## PAO Pheophorbide a oxygenase, chloroplastic, Arabidopsis thaliana [Q9FYC2]

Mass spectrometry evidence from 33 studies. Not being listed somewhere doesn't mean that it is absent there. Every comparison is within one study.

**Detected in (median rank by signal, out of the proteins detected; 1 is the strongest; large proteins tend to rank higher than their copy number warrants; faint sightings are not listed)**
- seed [#750 of 4400 (2 studies, 520 to 970)]
- dry seed [#800 of 2800 (1 study)]
- leaf [#1600 of 3200 (6 studies, 1000 to 2900)]
- seedling [#2000 of 4600 (8 studies, middle half 1700 to 2600)]
- shoot [#2300 of 5200 (4 studies, 1800 to 3100)]
- whole plant [#2200 of 4600 (5 studies, 1500 to 4300)]
- cell suspension culture [#2400 of 4800 (1 study)]
- leaf epidermis (Arabidopsis thaliana with Fusarium graminearum) [#2100 of 3600 (1 study)]
- leaf epidermis [#2600 of 3700 (1 study)]

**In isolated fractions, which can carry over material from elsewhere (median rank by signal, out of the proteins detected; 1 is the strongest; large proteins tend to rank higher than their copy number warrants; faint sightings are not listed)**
- leaf, thylakoid BN-PAGE band 1 [#44 of 460 (1 study)]
- leaf, thylakoid BN-PAGE band 2 [#59 of 440 (1 study)]
- seed, polysomes [#340 of 5300 (1 study)]
- shoot, thylakoids [#310 of 2600 (1 study)]
- leaf, chloroplasts [#240 of 1400 (1 study)]
- chloroplasts [#650 of 3700 (1 study)]
- seed, monosomes [#880 of 6300 (1 study)]

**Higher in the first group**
- gnat7 knockout vs wild type [rosette leaves of 7-week-old Arabidopsis thaliana Col-0 plants grown in short days]: 1.6× (n=4)
- Cvi-0 vs Col-0, imbibed seeds, monosomal fraction [seeds of Arabidopsis thaliana accession Cvi-0 vs seeds of Arabidopsis thaliana accession Col-0]: 7.2× (n=3)
- Cvi-0 vs Col-0, imbibed seeds, polysomal fraction [seeds of Arabidopsis thaliana accession Cvi-0 vs seeds of Arabidopsis thaliana accession Col-0]: 4.2× (n=3)
- clpc1 mutant vs wild type [seedlings of Arabidopsis thaliana Col-0]: 1.8× (n=3)
- gun1-101 clpc1 double mutant (20 days) vs wild type (11 days) [seedlings of Arabidopsis thaliana Col-0]: 1.5× (n=3)
- 24 h white light vs 0 h (etiolated) [whole seedlings of Arabidopsis thaliana Col-0 grown 3 days in the dark]: 2.5× (n=3)
- 72 h white light vs 0 h (etiolated) [whole seedlings of Arabidopsis thaliana Col-0 grown 3 days in the dark]: 3.6× (n=3)
- 96 h white light vs 0 h (etiolated) [whole seedlings of Arabidopsis thaliana Col-0 grown 3 days in the dark]: 2.8× (n=3)
- var1-1 mutant vs wild type, under cold stress at 12 °C [whole Arabidopsis thaliana plants]: 2.4× (n=3)
- light-grown vs dark-grown [Arabidopsis thaliana cell suspension cultures]: 1.7× (n=4)
- carbon starvation vs control with carbon [Arabidopsis thaliana Col-0 plants]: 2.6× (n=4)
- carbon starvation vs control with carbon, in atg5 knockout [Arabidopsis thaliana plants]: 1.8× (n=4)
- nitrogen starvation vs control with nitrogen, in atg5 knockout [Arabidopsis thaliana plants]: 1.8× (n=4)
- carbon starvation vs control with carbon, in atg7 knockout [Arabidopsis thaliana plants]: 2.4× (n=4); this study has 3 more such comparisons

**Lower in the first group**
- phosphate vs phosphate-starved [Arabidopsis thaliana suspension cell cultures]: 2.2× (n=4)
- phosphite vs phosphate-starved [Arabidopsis thaliana suspension cell cultures]: 1.7× (n=4)
- imbibed (48 h) vs after-ripened seeds, monosomal fraction [seeds of Arabidopsis thaliana accession Col-0]: 15× (n=3)
- imbibed (48 h) vs freshly harvested seeds, polysomal fraction [seeds of Arabidopsis thaliana accession Col-0]: 7.4× (n=3)
- proUBQ10::sfGFP-MfnG (OMY-producing) vs wild type [shoots of 14-day-old Arabidopsis thaliana seedlings grown on MS Gelzan plates]: 1.7× (n=3)